## Bacteroides thetaiotaomicron BT_3648, Putative modulator of DNA gyrase

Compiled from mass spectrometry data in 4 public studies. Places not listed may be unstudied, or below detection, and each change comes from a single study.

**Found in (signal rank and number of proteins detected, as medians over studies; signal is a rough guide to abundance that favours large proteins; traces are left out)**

- cultured cells (Bacteroides thetaiotaomicron with Agathobacter rectalis)	rank 400 of 2000 (1 study)
- cultured cells	rank 480 of 1900 (4 studies, 90 to 880)

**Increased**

- ppGpp0 in rokA deletion vs rokA deletion alone [whole cells of Bacteroides thetaiotaomicron VPI-5482]: 1.7-fold (n=5)

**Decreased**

- BT1221 (G6PDH) deletion vs wild type [whole cells of Bacteroides thetaiotaomicron VPI-5482]: 1.8-fold (n=6)
- rokA (glucokinase) deletion vs wild type [whole cells of Bacteroides thetaiotaomicron VPI-5482]: 1.6-fold (n=5)